# panC (Pantothenate synthetase) in Helicobacter pylori [Q9ZN52]

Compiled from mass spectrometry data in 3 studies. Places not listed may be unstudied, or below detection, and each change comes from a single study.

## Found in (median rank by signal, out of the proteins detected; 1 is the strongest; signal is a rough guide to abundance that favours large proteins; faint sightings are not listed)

- cultured cells [#630 of 1100 (3 studies, 460 to 700)]

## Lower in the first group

- trypsin shaving vs no trypsin, 10 min, unfixed cells [shaving supernatant of live Helicobacter pylori strain J99 cells]: 1.9x (n=4)
- trypsin shaving vs no trypsin, 20 min, unfixed cells [shaving supernatant of live Helicobacter pylori strain J99 cells]: 2.1x (n=4)
- trypsin shaving vs no trypsin, 30 min, unfixed cells [shaving supernatant of live Helicobacter pylori strain J99 cells]: 1.8x (n=4)